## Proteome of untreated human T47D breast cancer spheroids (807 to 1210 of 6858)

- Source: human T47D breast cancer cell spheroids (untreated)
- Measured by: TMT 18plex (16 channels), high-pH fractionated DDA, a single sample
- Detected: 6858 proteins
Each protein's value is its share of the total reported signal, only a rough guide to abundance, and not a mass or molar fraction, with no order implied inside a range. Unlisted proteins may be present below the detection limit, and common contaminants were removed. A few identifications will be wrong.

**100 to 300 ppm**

| gene | accession | name |
| --- | --- | --- |
| AACS | Q86V21 | Acetoacetyl-CoA synthetase |
| ABAT | P80404 | 4-aminobutyrate aminotransferase, mitochondrial |
| ABHD11 | Q8NFV4 | sn-1-specific diacylglycerol lipase ABHD11 |
| ABHD14B | Q96IU4 | Putative protein-lysine deacylase ABHD14B |
| ACAD9 | Q9H845 | Complex I assembly factor ACAD9, mitochondrial |
| ACOX1 | Q15067 | Peroxisomal acyl-coenzyme A oxidase 1 |
| ACSS2 | Q9NR19 | Acetyl-coenzyme A synthetase, cytoplasmic |
| ACTL6A | O96019 | Actin-like protein 6A |
| ACTR2 | P61160 | Actin-related protein 2 |
| ACY1 | Q03154 | Aminoacylase-1 |
| ADH5 | P11766 | Alcohol dehydrogenase class-3 |
| AFG3L2 | Q9Y4W6 | Mitochondrial inner membrane m-AAA protease component AFG3L2 |
| AGL | P35573 | Glycogen debranching enzyme |
| AIMP1 | Q12904 | Aminoacyl tRNA synthase complex-interacting multifunctional protein 1 |
| AK2 | P54819 | Adenylate kinase 2, mitochondrial |
| AK4 | P27144 | Adenylate kinase 4, mitochondrial |
| ALDH2 | P05091 | Aldehyde dehydrogenase, mitochondrial |
| ALDH3A2 | P51648 | Aldehyde dehydrogenase family 3 member A2 |
| ALDH5A1 | P51649 | Succinate-semialdehyde dehydrogenase, mitochondrial |
| ANKFY1 | Q9P2R3 | Rabankyrin-5 |
| ANLN | Q9NQW6 | Anillin |
| ANP32B | Q92688 | Acidic leucine-rich nuclear phosphoprotein 32 family member B |
| AP1M1 | Q9BXS5 | AP-1 complex subunit mu-1 |
| APEX1 | P27695 | DNA repair nuclease/redox regulator APEX1 |
| APOE | P02649 | Apolipoprotein E |
| AQR | O60306 | RNA helicase aquarius |
| ARF5 | P84085 | ADP-ribosylation factor 5 |
| ARFGEF1 | Q9Y6D6 | Brefeldin A-inhibited guanine nucleotide-exchange protein 1 |
| ARL3 | P36405 | ADP-ribosylation factor-like protein 3 |
| ARPC1A | Q92747 | Actin-related protein 2/3 complex subunit 1A |
| ARPC1B | O15143 | Actin-related protein 2/3 complex subunit 1B |
| ASL | P04424 | Argininosuccinate lyase |
| ATOX1 | O00244 | Copper transport protein ATOX1 |
| ATP5IF1 | Q9UII2 | ATPase inhibitor, mitochondrial |
| ATP6V0A1 | Q93050 | V-type proton ATPase 116 kDa subunit a 1 |
| ATP6V1B2 | P21281 | V-type proton ATPase subunit B, brain isoform |
| ATP6V1E1 | P36543 | V-type proton ATPase subunit E 1 |
| BAG6 | P46379 | Large proline-rich protein BAG6 |
| BAIAP2 | Q9UQB8 | BAR/IMD domain-containing adapter protein 2 |
| BDH1 | Q02338 | D-beta-hydroxybutyrate dehydrogenase, mitochondrial |
| BOLA2 | Q9H3K6 | BolA-like protein 2 |
| BPNT1 | O95861 | 3'(2'),5'-bisphosphate nucleotidase 1 |
| BPNT2 | Q9NX62 | Golgi-resident adenosine 3',5'-bisphosphate 3'-phosphatase |
| CAP2 | P40123 | Adenylyl cyclase-associated protein 2 |
| CAPN2 | P17655 | Calpain-2 catalytic subunit |
| CAPZA1 | P52907 | F-actin-capping protein subunit alpha-1 |
| CBX3 | Q13185 | Chromobox protein homolog 3 |
| CCDC47 | Q96A33 | PAT complex subunit CCDC47 |
| CCDC86 | Q9H6F5 | Coiled-coil domain-containing protein 86 |
| CDC37 | Q16543 | Hsp90 co-chaperone Cdc37 |
| CDC5L | Q99459 | Cell division cycle 5-like protein |
| CDC73 | Q6P1J9 | Parafibromin |
| CDK5RAP3 | Q96JB5 | CDK5 regulatory subunit-associated protein 3 |
| CFDP1 | Q9UEE9 | Craniofacial development protein 1 |
| CHMP2A | O43633 | Charged multivesicular body protein 2a |
| CKMT1A | P12532 | Creatine kinase U-type, mitochondrial |
| CLIC1 | O00299 | Chloride intracellular channel protein 1 |
| CLU | P10909 | Clusterin |
| CMAS | Q8NFW8 | N-acylneuraminate cytidylyltransferase |
| CMBL | Q96DG6 | Carboxymethylenebutenolidase homolog |
| CNP | P09543 | 2',3'-cyclic-nucleotide 3'-phosphodiesterase |
| COASY | Q13057 | Bifunctional coenzyme A synthase |
| COPS2 | P61201 | COP9 signalosome complex subunit 2 |
| COPS4 | Q9BT78 | COP9 signalosome complex subunit 4 |
| COPS5 | Q92905 | COP9 signalosome complex subunit 5 |
| CPNE3 | O75131 | Copine-3 |
| CPSF7 | Q8N684 | Cleavage and polyadenylation specificity factor subunit 7 |
| CRIP1 | P50238 | Cysteine-rich protein 1 |
| CRNKL1 | Q9BZJ0 | Crooked neck-like protein 1 |
| CRYBG1 | Q9Y4K1 | Beta/gamma crystallin domain-containing protein 1 |
| CSTF3 | Q12996 | Cleavage stimulation factor subunit 3 |
| CTPS2 | Q9NRF8 | CTP synthase 2 |
| CTR9 | Q6PD62 | RNA polymerase-associated protein CTR9 homolog |
| CTSA | P10619 | Lysosomal protective protein |
| CUL1 | Q13616 | Cullin-1 |
| CUL2 | Q13617 | Cullin-2 |
| CUL3 | Q13618 | Cullin-3 |
| CYB5R1 | Q9UHQ9 | NADH-cytochrome b5 reductase 1 |
| DBI | P07108 | Acyl-CoA-binding protein |
| DBT | P11182 | Lipoamide acyltransferase component of branched-chain alpha-keto acid dehydrogenase complex, mitochondrial |
| DCTN3 | O75935 | Dynactin subunit 3 |
| DDX18 | Q9NVP1 | ATP-dependent RNA helicase DDX18 |
| DDX19A | Q9NUU7 | ATP-dependent RNA helicase DDX19A |
| DDX27 | Q96GQ7 | Probable ATP-dependent RNA helicase DDX27 |
| DDX42 | Q86XP3 | ATP-dependent RNA helicase DDX42 |
| DDX6 | P26196 | Probable ATP-dependent RNA helicase DDX6 |
| DEK | P35659 | Protein DEK |
| DHCR24 | Q15392 | Delta(24)-sterol reductase |
| DHX16 | O60231 | Pre-mRNA-splicing factor ATP-dependent RNA helicase DHX16 |
| DHX29 | Q7Z478 | ATP-dependent RNA helicase DHX29 |
| DIABLO | Q9NR28 | Diablo IAP-binding mitochondrial protein |
| DIDO1 | Q9BTC0 | Death-inducer obliterator 1 |
| DKC1 | O60832 | H/ACA ribonucleoprotein complex subunit DKC1 |
| DNAJA1 | P31689 | DnaJ homolog subfamily A member 1 |
| DNAJA2 | O60884 | DnaJ homolog subfamily A member 2 |
| DNMT1 | P26358 | DNA (cytosine-5)-methyltransferase 1 |
| DRG2 | P55039 | Developmentally-regulated GTP-binding protein 2 |
| DSG2 | Q14126 | Desmoglein-2 |
| DST | Q03001 | Dystonin |
| DTYMK | P23919 | Thymidylate kinase |
| DUT | P33316 | Deoxyuridine 5'-triphosphate nucleotidohydrolase, mitochondrial |
| DYNLL2 | Q96FJ2 | Dynein light chain 2, cytoplasmic |
| EBNA1BP2 | Q99848 | Probable rRNA-processing protein EBP2 |
| ECH1 | Q13011 | Delta(3,5)-Delta(2,4)-dienoyl-CoA isomerase, mitochondrial |
| EDC4 | Q6P2E9 | Enhancer of mRNA-decapping protein 4 |
| EDF1 | O60869 | Endothelial differentiation-related factor 1 |
| EEF1E1 | O43324 | Eukaryotic translation elongation factor 1 epsilon-1 |
| EFHD1 | Q9BUP0 | EF-hand domain-containing protein D1 |
| EHHADH | Q08426 | Peroxisomal bifunctional enzyme |
| EIF1AX | P47813 | Eukaryotic translation initiation factor 1A, X-chromosomal |
| EIF3D | O15371 | Eukaryotic translation initiation factor 3 subunit D |
| EIF3I | Q13347 | Eukaryotic translation initiation factor 3 subunit I |
| EMC1 | Q8N766 | ER membrane protein complex subunit 1 |
| EMD | P50402 | Emerin |
| ENSA | O43768 | Alpha-endosulfine |
| EPS15L1 | Q9UBC2 | Epidermal growth factor receptor substrate 15-like 1 |
| EPS8L1 | Q8TE68 | Epidermal growth factor receptor kinase substrate 8-like protein 1 |
| EPS8L2 | Q9H6S3 | Epidermal growth factor receptor kinase substrate 8-like protein 2 |
| ERGIC3 | Q9Y282 | Endoplasmic reticulum-Golgi intermediate compartment protein 3 |
| ERLIN1 | O75477 | Erlin-1 |
| ERMP1 | Q7Z2K6 | Endoplasmic reticulum metallopeptidase 1 |
| ESYT2 | A0FGR8 | Extended synaptotagmin-2 |
| EXOC1 | Q9NV70 | Exocyst complex component 1 |
| EXOC4 | Q96A65 | Exocyst complex component 4 |
| EXOSC10 | Q01780 | Exosome complex component 10 |
| F11R | Q9Y624 | Junctional adhesion molecule A |
| FAM83H | Q6ZRV2 | Protein FAM83H |
| FBP1 | P09467 | Fructose-1,6-bisphosphatase 1 |
| FDFT1 | P37268 | Squalene synthase |
| FDXR | P22570 | NADPH:adrenodoxin oxidoreductase, mitochondrial |
| FKBP10 | Q96AY3 | Peptidyl-prolyl cis-trans isomerase FKBP10 |
| FLII | Q13045 | Protein flightless-1 homolog |
| FLOT1 | O75955 | Flotillin-1 |
| FN3KRP | Q9HA64 | Ketosamine-3-kinase |
| FUS | P35637 | RNA-binding protein FUS |
| FXR1 | P51114 | RNA-binding protein FXR1 |
| G3BP1 | Q13283 | Ras GTPase-activating protein-binding protein 1 |
| GAPVD1 | Q14C86 | GTPase-activating protein and VPS9 domain-containing protein 1 |
| GEMIN5 | Q8TEQ6 | Gem-associated protein 5 |
| GET4 | Q7L5D6 | Golgi to ER traffic protein 4 homolog |
| GFPT1 | Q06210 | Glutamine--fructose-6-phosphate aminotransferase [isomerizing] 1 |
| GGCT | O75223 | Gamma-glutamylcyclotransferase |
| GIGYF2 | Q6Y7W6 | GRB10-interacting GYF protein 2 |
| GLOD4 | Q9HC38 | Glyoxalase domain-containing protein 4 |
| GLUL | P15104 | Glutamine synthetase |
| GNAS | Q5JWF2 | Guanine nucleotide-binding protein G(s) subunit alpha isoforms XLas |
| GNB2 | P62879 | Guanine nucleotide-binding protein G(I)/G(S)/G(T) subunit beta-2 |
| GNS | P15586 | N-acetylglucosamine-6-sulfatase |
| GOLGA2 | Q08379 | Golgin subfamily A member 2 |
| GOLGA5 | Q8TBA6 | Golgin subfamily A member 5 |
| GOLM1 | Q8NBJ4 | Golgi membrane protein 1 |
| GRIPAP1 | Q4V328 | GRIP1-associated protein 1 |
| GSTK1 | Q9Y2Q3 | Glutathione S-transferase kappa 1 |
| GSTT2B | P0CG30 | Glutathione S-transferase theta-2B |
| GTF3C1 | Q12789 | General transcription factor 3C polypeptide 1 |
| GTF3C4 | Q9UKN8 | General transcription factor 3C polypeptide 4 |
| GUSB | P08236 | Beta-glucuronidase |
| H1-0 | P07305 | Histone H1.0 |
| H1-3 | P16402 | Histone H1.3 |
| H2AC25 | Q7L7L0 | Histone H2A type 3 |
| H2BC13 | Q99880 | Histone H2B type 1-L |
| HARS2 | P49590 | Histidine--tRNA ligase, mitochondrial |
| HBS1L | Q9Y450 | HBS1-like protein |
| HCFC1 | P51610 | Host cell factor 1 |
| HDGFL2 | Q7Z4V5 | Hepatoma-derived growth factor-related protein 2 |
| HEATR1 | Q9H583 | HEAT repeat-containing protein 1 |
| HGS | O14964 | Hepatocyte growth factor-regulated tyrosine kinase substrate |
| HIBCH | Q6NVY1 | 3-hydroxyisobutyryl-CoA hydrolase, mitochondrial |
| HID1 | Q8IV36 | Protein HID1 |
| HIP1 | O00291 | Huntingtin-interacting protein 1 |
| HLTF | Q14527 | Helicase-like transcription factor |
| HM13 | Q8TCT9 | Signal peptide peptidase |
| HNRNPD | Q14103 | Heterogeneous nuclear ribonucleoprotein D0 |
| HNRNPH1 | P31943 | Heterogeneous nuclear ribonucleoprotein H |
| HNRNPUL1 | Q9BUJ2 | Heterogeneous nuclear ribonucleoprotein U-like protein 1 |
| HSD17B10 | Q99714 | 3-hydroxyacyl-CoA dehydrogenase type-2 |
| HTATIP2 | Q9BUP3 | Protein HTATIP2 |
| IDI1 | Q13907 | Isopentenyl-diphosphate Delta-isomerase 1 |
| INF2 | Q27J81 | Inverted formin-2 |
| INPPL1 | O15357 | Phosphatidylinositol 3,4,5-trisphosphate 5-phosphatase 2 |
| IPO7 | O95373 | Importin-7 |
| ISYNA1 | Q9NPH2 | Inositol-3-phosphate synthase 1 |
| ITGB1 | P05556 | Integrin beta-1 |
| ITGB4 | P16144 | Integrin beta-4 |
| JPT2 | Q9H910 | Jupiter microtubule associated homolog 2 |
| KIF11 | P52732 | Kinesin-like protein KIF11 |
| KPNA2 | P52292 | Importin subunit alpha-1 |
| KPNA6 | O60684 | Importin subunit alpha-7 |
| KYAT3 | Q6YP21 | Kynurenine--oxoglutarate transaminase 3 |
| LAMP1 | P11279 | Lysosome-associated membrane glycoprotein 1 |
| LARS2 | Q15031 | Leucine--tRNA ligase, mitochondrial |
| LBR | Q14739 | Delta(14)-sterol reductase LBR |
| LIMA1 | Q9UHB6 | LIM domain and actin-binding protein 1 |
| LLGL2 | Q6P1M3 | LLGL scribble cell polarity complex component 2 |
| LMAN2 | Q12907 | Vesicular integral-membrane protein VIP36 |
| LRPAP1 | P30533 | Alpha-2-macroglobulin receptor-associated protein |
| MAN2A1 | Q16706 | Alpha-mannosidase 2 |
| MAP2K1 | Q02750 | Dual specificity mitogen-activated protein kinase kinase 1 |
| MAPK1 | P28482 | Mitogen-activated protein kinase 1 |
| MAT2A | P31153 | S-adenosylmethionine synthase isoform type-2 |
| MCM2 | P49736 | DNA replication licensing factor MCM2 |
| MLEC | Q14165 | Malectin |
| MMAB | Q96EY8 | Corrinoid adenosyltransferase MMAB |
| MON2 | Q7Z3U7 | Protein MON2 homolog |
| MOV10 | Q9HCE1 | Helicase MOV-10 |
| MPP7 | Q5T2T1 | MAGUK p55 subfamily member 7 |
| MRPS23 | Q9Y3D9 | Small ribosomal subunit protein mS23 |
| MRPS26 | Q9BYN8 | Small ribosomal subunit protein mS26 |
| MRPS27 | Q92552 | Small ribosomal subunit protein mS27 |
| MRTO4 | Q9UKD2 | mRNA turnover protein 4 homolog |
| MSH2 | P43246 | DNA mismatch repair protein Msh2 |
| MSH6 | P52701 | DNA mismatch repair protein Msh6 |
| MTHFD2 | P13995 | Bifunctional methylenetetrahydrofolate dehydrogenase/cyclohydrolase, mitochondrial |
| MTOR | P42345 | Serine/threonine-protein kinase mTOR |
| MTREX | P42285 | Exosome RNA helicase MTR4 |
| MUC1 | P15941 | Mucin-1 |
| MYBBP1A | Q9BQG0 | Myb-binding protein 1A |
| MYEF2 | Q9P2K5 | Myelin expression factor 2 |
| MYG1 | Q9HB07 | MYG1 exonuclease |
| MYH14 | Q7Z406 | Myosin-14 |
| MYO5C | Q9NQX4 | Unconventional myosin-Vc |
| NANS | Q9NR45 | N-acetylneuraminate-9-phosphate synthase |
| NAXE | Q8NCW5 | NAD(P)H-hydrate epimerase |
| NCAPD2 | Q15021 | Condensin complex subunit 1 |
| NCLN | Q969V3 | BOS complex subunit NCLN |
| NDUFA10 | O95299 | NADH dehydrogenase [ubiquinone] 1 alpha subcomplex subunit 10, mitochondrial |
| NDUFB6 | O95139 | NADH dehydrogenase [ubiquinone] 1 beta subcomplex subunit 6 |
| NIPSNAP3A | Q9UFN0 | Protein NipSnap homolog 3A |
| NLRP2 | Q9NX02 | NACHT, LRR and PYD domains-containing protein 2 |
| NOMO3 | P69849 | BOS complex subunit NOMO3 |
| NOP56 | O00567 | Nucleolar protein 56 |
| NRDC | O43847 | Nardilysin |
| NUCB2 | P80303 | Nucleobindin-2 |
| NUDCD3 | Q8IVD9 | NudC domain-containing protein 3 |
| NUDT21 | O43809 | Cleavage and polyadenylation specificity factor subunit 5 |
| NUP107 | P57740 | Nuclear pore complex protein Nup107 |
| NUP155 | O75694 | Nuclear pore complex protein Nup155 |
| NUP205 | Q92621 | Nuclear pore complex protein Nup205 |
| NUP214 | P35658 | Nuclear pore complex protein Nup214 |
| OAS3 | Q9Y6K5 | 2'-5'-oligoadenylate synthase 3 |
| OGA | O60502 | Protein O-GlcNAcase |
| PACSIN2 | Q9UNF0 | Protein kinase C and casein kinase substrate in neurons protein 2 |
| PAFAH1B1 | P43034 | Platelet-activating factor acetylhydrolase IB subunit beta |
| PC | P11498 | Pyruvate carboxylase, mitochondrial |
| PCMT1 | P22061 | Protein-L-isoaspartate(D-aspartate) O-methyltransferase |
| PCYOX1 | Q9UHG3 | Prenylcysteine oxidase 1 |
| PCYT1A | P49585 | Choline-phosphate cytidylyltransferase A |
| PCYT2 | Q99447 | Ethanolamine-phosphate cytidylyltransferase |
| PDCD11 | Q14690 | Protein RRP5 homolog |
| PDHB | P11177 | Pyruvate dehydrogenase E1 component subunit beta, mitochondrial |
| PDIA6 | Q15084 | Protein disulfide-isomerase A6 |
| PES1 | O00541 | Pescadillo homolog |
| PGAM5 | Q96HS1 | Serine/threonine-protein phosphatase PGAM5, mitochondrial |
| PGM2 | Q96G03 | Phosphopentomutase |
| PGM3 | O95394 | Phosphoacetylglucosamine mutase |
| PITPNA | Q00169 | Phosphatidylinositol transfer protein alpha isoform |
| PKP3 | Q9Y446 | Plakophilin-3 |
| PLS1 | Q14651 | Plastin-1 |
| PMPCA | Q10713 | Mitochondrial-processing peptidase subunit alpha |
| POLR2B | P30876 | DNA-directed RNA polymerase II subunit RPB2 |
| PPA2 | Q9H2U2 | Inorganic pyrophosphatase 2, mitochondrial |
| PPCS | Q9HAB8 | Phosphopantothenate--cysteine ligase |
| PPM1G | O15355 | Protein phosphatase 1G |
| PPP1R13L | Q8WUF5 | RelA-associated inhibitor |
| PPP6R3 | Q5H9R7 | Serine/threonine-protein phosphatase 6 regulatory subunit 3 |
| PPT1 | P50897 | Palmitoyl-protein thioesterase 1 |
| PRKACA | P17612 | cAMP-dependent protein kinase catalytic subunit alpha |
| PRKAR1A | P10644 | cAMP-dependent protein kinase type I-alpha regulatory subunit |
| PRKAR2A | P13861 | cAMP-dependent protein kinase type II-alpha regulatory subunit |
| PRMT5 | O14744 | Protein arginine N-methyltransferase 5 |
| PRP4K | Q13523 | Serine/threonine-protein kinase PRP4 homolog |
| PRPF3 | O43395 | U4/U6 small nuclear ribonucleoprotein Prp3 |
| PRPSAP2 | O60256 | Phosphoribosyl pyrophosphate synthase-associated protein 2 |
| PRRC1 | Q96M27 | Protein PRRC1 |
| PRXL2A | Q9BRX8 | Peroxiredoxin-like 2A |
| PSMA3 | P25788 | Proteasome subunit alpha type-3 |
| PSMA5 | P28066 | Proteasome subunit alpha type-5 |
| PSMB5 | P28074 | Proteasome subunit beta type-5 |
| PSMB6 | P28072 | Proteasome subunit beta type-6 |
| PSMC5 | P62195 | 26S proteasome regulatory subunit 8 |
| PSME2 | Q9UL46 | Proteasome activator complex subunit 2 |
| PTGES3 | Q15185 | Prostaglandin E synthase 3 |
| PTGR1 | Q14914 | Prostaglandin reductase 1 |
| PTMA | P06454 | Prothymosin alpha |
| PTP4A2 | Q12974 | Protein tyrosine phosphatase type IVA 2 |
| PTPN1 | P18031 | Tyrosine-protein phosphatase non-receptor type 1 |
| PYCR2 | Q96C36 | Pyrroline-5-carboxylate reductase 2 |
| PYGB | P11216 | Glycogen phosphorylase, brain form |
| PYGL | P06737 | Glycogen phosphorylase, liver form |
| QPRT | Q15274 | Nicotinate-nucleotide pyrophosphorylase [carboxylating] |
| RAB10 | P61026 | Ras-related protein Rab-10 |
| RAB11FIP1 | Q6WKZ4 | Rab11 family-interacting protein 1 |
| RAB1B | Q9H0U4 | Ras-related protein Rab-1B |
| RAB21 | Q9UL25 | Ras-related protein Rab-21 |
| RAB5C | P51148 | Ras-related protein Rab-5C |
| RAB8A | P61006 | Ras-related protein Rab-8A |
| RABGAP1 | Q9Y3P9 | Rab GTPase-activating protein 1 |
| RBM10 | P98175 | RNA-binding protein 10 |
| RBM4 | Q9BWF3 | RNA-binding protein 4 |
| RCN1 | Q15293 | Reticulocalbin-1 |
| RFC2 | P35250 | Replication factor C subunit 2 |
| RHOA | P61586 | Transforming protein RhoA |
| RNF20 | Q5VTR2 | E3 ubiquitin-protein ligase BRE1A |
| RNF213 | Q63HN8 | E3 ubiquitin-protein ligase RNF213 |
| ROCK1 | Q13464 | Rho-associated protein kinase 1 |
| RPL10 | P27635 | Large ribosomal subunit protein uL16 |
| RPL27A | P46776 | Large ribosomal subunit protein uL15 |
| RPL35 | P42766 | Large ribosomal subunit protein uL29 |
| RPL36 | Q9Y3U8 | Large ribosomal subunit protein eL36 |
| RPL36A | P83881 | Large ribosomal subunit protein eL42 |
| RPL37 | P61927 | Large ribosomal subunit protein eL37 |
| RPL37A | P61513 | Large ribosomal subunit protein eL43 |
| RPL38 | P63173 | Large ribosomal subunit protein eL38 |
| RPS15 | P62841 | Small ribosomal subunit protein uS19 |
| RPS15A | P62244 | Small ribosomal subunit protein uS8 |
| RPS5 | P46782 | Small ribosomal subunit protein uS7 |
| RPS7 | P62081 | Small ribosomal subunit protein eS7 |
| S100A10 | P60903 | Protein S100-A10 |
| SARNP | P82979 | SAP domain-containing ribonucleoprotein |
| SART1 | O43290 | U4/U6.U5 tri-snRNP-associated protein 1 |
| SBDS | Q9Y3A5 | Ribosome maturation protein SBDS |
| SCFD1 | Q8WVM8 | Sec1 family domain-containing protein 1 |
| SDF2 | Q99470 | Stromal cell-derived factor 2 |
| SEC13 | P55735 | Protein SEC13 homolog |
| SEC23B | Q15437 | Protein transport protein Sec23B |
| SEC24C | P53992 | Protein transport protein Sec24C |
| SEC62 | Q99442 | Translocation protein SEC62 |
| SEPTIN8 | Q92599 | Septin-8 |
| SF3A3 | Q12874 | Splicing factor 3A subunit 3 |
| SGPL1 | O95470 | Sphingosine-1-phosphate lyase 1 |
| SHMT1 | P34896 | Serine hydroxymethyltransferase, cytosolic |
| SIN3A | Q96ST3 | Paired amphipathic helix protein Sin3a |
| SKIC3 | Q6PGP7 | Superkiller complex protein 3 |
| SLC25A1 | P53007 | Tricarboxylate transport protein, mitochondrial |
| SLC25A24 | Q6NUK1 | Mitochondrial adenyl nucleotide antiporter SLC25A24 |
| SLK | Q9H2G2 | STE20-like serine/threonine-protein kinase |
| SLTM | Q9NWH9 | SAFB-like transcription modulator |
| SNRPA | P09012 | U1 small nuclear ribonucleoprotein A |
| SNRPD2 | P62316 | Small nuclear ribonucleoprotein Sm D2 |
| SNW1 | Q13573 | SNW domain-containing protein 1 |
| SNX3 | O60493 | Sorting nexin-3 |
| SNX5 | Q9Y5X3 | Sorting nexin-5 |
| SORD | Q00796 | Sorbitol dehydrogenase |
| SPCS2 | Q15005 | Signal peptidase complex subunit 2 |
| SPINT1 | O43278 | Kunitz-type protease inhibitor 1 |
| SRSF7 | Q16629 | Serine/arginine-rich splicing factor 7 |
| SRSF9 | Q13242 | Serine/arginine-rich splicing factor 9 |
| SSBP1 | Q04837 | Single-stranded DNA-binding protein, mitochondrial |
| STAT3 | P40763 | Signal transducer and activator of transcription 3 |
| STAU1 | O95793 | Double-stranded RNA-binding protein Staufen homolog 1 |
| STK24 | Q9Y6E0 | Serine/threonine-protein kinase 24 |
| STOML2 | Q9UJZ1 | Stomatin-like protein 2, mitochondrial |
| STT3A | P46977 | Dolichyl-diphosphooligosaccharide--protein glycosyltransferase subunit STT3A |
| STXBP2 | Q15833 | Syntaxin-binding protein 2 |
| SUB1 | P53999 | Activated RNA polymerase II transcriptional coactivator p15 |
| SUCLA2 | Q9P2R7 | Succinate--CoA ligase [ADP-forming] subunit beta, mitochondrial |
| SUCLG1 | P53597 | Succinate--CoA ligase [ADP/GDP-forming] subunit alpha, mitochondrial |
| SUGT1 | Q9Y2Z0 | Protein SGT1 homolog |
| SWAP70 | Q9UH65 | Switch-associated protein 70 |
| SYMPK | Q92797 | Symplekin |
| TBCD | Q9BTW9 | Tubulin-specific chaperone D |
| TECR | Q9NZ01 | Very-long-chain enoyl-CoA reductase |
| TJP1 | Q07157 | Tight junction protein 1 |
| TM9SF2 | Q99805 | Transmembrane 9 superfamily member 2 |
| TM9SF3 | Q9HD45 | Transmembrane 9 superfamily member 3 |
| TMED4 | Q7Z7H5 | Transmembrane emp24 domain-containing protein 4 |
| TMEM43 | Q9BTV4 | Transmembrane protein 43 |
| TMOD3 | Q9NYL9 | Tropomodulin-3 |
| TMX1 | Q9H3N1 | Thioredoxin-related transmembrane protein 1 |
| TPD52 | P55327 | Tumor protein D52 |
| TPP2 | P29144 | Tripeptidyl-peptidase 2 |
| TRIP13 | Q15645 | Pachytene checkpoint protein 2 homolog |
| TRMT10C | Q7L0Y3 | tRNA methyltransferase 10 homolog C |
| TSFM | P43897 | Elongation factor Ts, mitochondrial |
| TTC1 | Q99614 | Tetratricopeptide repeat protein 1 |
| TXNL1 | O43396 | Thioredoxin-like protein 1 |
| TXNRD1 | Q16881 | Thioredoxin reductase 1, cytoplasmic |
| UBE2L3 | P68036 | Ubiquitin-conjugating enzyme E2 L3 |
| UBE2V1 | Q13404 | Ubiquitin-conjugating enzyme E2 variant 1 |
| UQCRQ | O14949 | Cytochrome b-c1 complex subunit 8 |
| USP10 | Q14694 | Ubiquitin carboxyl-terminal hydrolase 10 |
| USP14 | P54578 | Ubiquitin carboxyl-terminal hydrolase 14 |
| USP15 | Q9Y4E8 | Ubiquitin carboxyl-terminal hydrolase 15 |
| USP8 | P40818 | Ubiquitin carboxyl-terminal hydrolase 8 |
| UTRN | P46939 | Utrophin |
| VBP1 | P61758 | Prefoldin subunit 3 |
| VPS13C | Q709C8 | Intermembrane lipid transfer protein VPS13C |
| VPS26B | Q4G0F5 | Vacuolar protein sorting-associated protein 26B |
| VPS29 | Q9UBQ0 | Vacuolar protein sorting-associated protein 29 |
| VPS4A | Q9UN37 | Vacuolar protein sorting-associated protein 4A |
| VPS4B | O75351 | Vacuolar protein sorting-associated protein 4B |
| WARS1 | P23381 | Tryptophan--tRNA ligase, cytoplasmic |
| WASHC5 | Q12768 | WASH complex subunit 5 |
| WWC3 | Q9ULE0 | Protein WWC3 |
| XPNPEP1 | Q9NQW7 | Xaa-Pro aminopeptidase 1 |
| XPO5 | Q9HAV4 | Exportin-5 |
| XRN2 | Q9H0D6 | 5'-3' exoribonuclease 2 |
| YARS2 | Q9Y2Z4 | Tyrosine--tRNA ligase, mitochondrial |
| YBX1 | P67809 | Y-box-binding protein 1 |
| YKT6 | O15498 | Synaptobrevin homolog YKT6 |
| YWHAH | Q04917 | 14-3-3 protein eta |
| ZC3H18 | Q86VM9 | Zinc finger CCCH domain-containing protein 18 |
| ZC3HAV1 | Q7Z2W4 | Zinc finger CCCH-type antiviral protein 1 |
| ZMPSTE24 | O75844 | CAAX prenyl protease 1 homolog |